## Cavia porcellus cysteine and glycine-rich protein 3 (Csrp3)

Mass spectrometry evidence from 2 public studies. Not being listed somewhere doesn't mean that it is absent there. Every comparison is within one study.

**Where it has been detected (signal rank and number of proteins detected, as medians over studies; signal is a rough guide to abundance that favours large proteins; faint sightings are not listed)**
* sclera; #1600 of 6100 (1 study)

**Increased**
* aortic constriction plus isoproterenol heart failure vs sham control [left ventricle free wall of guinea pig hearts]: 1.5× (n=4)

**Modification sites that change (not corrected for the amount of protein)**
* T111 phosphorylation (XP_003462650.1): aortic constriction plus isoproterenol heart failure vs sham control [left ventricle free wall of guinea pig hearts]: 1.3× lower (n=4)